== Tyrosine phosphorylation in human 786-O renal carcinoma cells after dasatinib ==

786-O clear cell renal carcinoma cells were treated for 2 hours with dasatinib or left untreated, and tyrosine-phosphorylated peptides were enriched from digested lysates with an anti-phosphotyrosine antibody and quantified by label-free mass spectrometry. Dasatinib is a multi-kinase inhibitor whose main targets include SRC-family kinases, ABL and the ephrin receptor EPHA2.

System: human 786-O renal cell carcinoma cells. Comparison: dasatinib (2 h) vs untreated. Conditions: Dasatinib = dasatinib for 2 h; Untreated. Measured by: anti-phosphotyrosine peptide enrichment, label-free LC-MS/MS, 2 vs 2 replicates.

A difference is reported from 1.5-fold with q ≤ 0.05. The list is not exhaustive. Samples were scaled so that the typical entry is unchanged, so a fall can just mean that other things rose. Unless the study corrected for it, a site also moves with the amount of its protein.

Of 465 phosphotyrosine sites compared, none was higher and 9 lower in “Dasatinib” than in “Untreated”.

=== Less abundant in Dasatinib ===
Gene	Site	Protein id	Protein	Fold change
SHB	Y246	Q15464	SH2 domain-containing adapter protein B	18x
BCAR3	Y266	O75815	Breast cancer anti-estrogen resistance protein 3	9.3x
SHANK2	Y917	Q9UPX8	SH3 and multiple ankyrin repeat domains protein 2	9x
PPP1CA	Y306	P62136	Serine/threonine-protein phosphatase PP1-alpha catalytic subunit	8x
WASL	Y256	O00401	Actin nucleation-promoting factor WASL	7.2x
ANKS1A	Y455	Q92625	Ankyrin repeat and SAM domain-containing protein 1A	6.4x
PAG1	Y359	Q9NWQ8	Phosphoprotein associated with glycosphingolipid-enriched microdomains 1	6x
PAG1	Y341	Q9NWQ8	Phosphoprotein associated with glycosphingolipid-enriched microdomains 1	6x
PRAG1	Y489	Q86YV5	Inactive tyrosine-protein kinase PRAG1	5.4x

The sites that fall include PAG1 Y341 and Y359, on a membrane adaptor that is a well-known substrate of SRC-family kinases, as well as sites on the signalling adaptors SHB and BCAR3 and on the actin regulator WASL, all consistent with loss of SRC-family activity. The short 2-hour exposure makes these more likely to be signalling effects than changes in protein levels.